SM 40:1;O3

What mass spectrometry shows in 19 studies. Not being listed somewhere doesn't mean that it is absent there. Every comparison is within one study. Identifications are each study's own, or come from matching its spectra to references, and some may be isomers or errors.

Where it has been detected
- blood serum (Homo sapiens) — 3 studies
- liver (Mus musculus) — 2 studies
- blood serum (Bos taurus) — 1 study
- induced pluripotent stem cells (Homo sapiens) — 1 study
- pluripotent stem cells (Homo sapiens) — 1 study
- definitive endoderm (Homo sapiens) — 1 study
- anterior foregut endoderm (Homo sapiens) — 1 study
- lung progenitor cells (Homo sapiens) — 1 study
- aortic valve (Homo sapiens) — 1 study
- MIA PaCa-2 cells (Homo sapiens) — 1 study
- brown adipose tissue (Mus musculus) — 1 study
- kidney (Mus musculus) — 1 study
- white adipose tissue (Mus musculus) — 1 study
- blood serum (Mus musculus) — 1 study
- skeletal muscle (Mus musculus) — 1 study
- blood plasma (Mus musculus) — 1 study
- CD8+ T cells (Mus musculus) — 1 study
- bone marrow-derived macrophages (Mus musculus) — 1 study
- brain (Mus musculus) — 1 study
- cultured cells (Mycoplasma mycoides) — 1 study
- blood serum (Oncorhynchus mykiss) — 1 study
- blood serum (Rattus norvegicus) — 1 study
- blood plasma (Rattus norvegicus) — 1 study
- kidney (Rattus norvegicus) — 1 study
- lung (Rattus norvegicus) — 1 study

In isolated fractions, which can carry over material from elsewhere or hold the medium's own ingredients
- skeletal muscle, mitochondria (Mus musculus) — 1 study

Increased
- fibrotic vs mildly diseased section [tricuspid aortic valve tissue from female patients with fibro-calcific aortic valve disease]: 2.6-fold (n=6)
- calcific vs mildly diseased section [tricuspid aortic valve tissue from female patients with fibro-calcific aortic valve disease]: 2.7-fold (n=6)
- LPS plus IFNγ vs untreated [bone marrow-derived macrophages from mice]: 1.8-fold (n=4)
- phosphoethanolamine (1 day) vs control medium [activated OT-I CD8+ T cells from mice expanded in culture]: 5.6-fold (n=5)
- phosphoethanolamine (3 days) vs control medium [activated OT-I CD8+ T cells from mice expanded in culture]: 5.5-fold (n=5)
- phosphoethanolamine (5 days) vs control medium [activated OT-I CD8+ T cells from mice expanded in culture]: 7.1-fold (n=5)